Title: EI24, Uncharacterized protein, Gallus gallus

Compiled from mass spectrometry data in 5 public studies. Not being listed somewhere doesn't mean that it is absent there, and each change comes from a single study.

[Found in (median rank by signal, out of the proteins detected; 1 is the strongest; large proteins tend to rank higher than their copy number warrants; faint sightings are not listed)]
• midbrain: rank 2700 of 5800 (1 study)
• brain: rank 3000 of 6300 (1 study)
• chondrogenic micromass culture: rank 3000 of 5900 (1 study)
• DT40 cells: rank 3600 of 6100 (1 study)

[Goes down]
• day 15 vs day 1 of chondrogenic culture [chondrogenic micromass cultures from chicken embryonic limb bud chondroprogenitor cells]: 2.4x (n=3)

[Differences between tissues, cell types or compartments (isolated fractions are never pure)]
• migrasomes (collagen) vs cell body [Gallus gallus embryo cells]: 1.4x lower (n=3)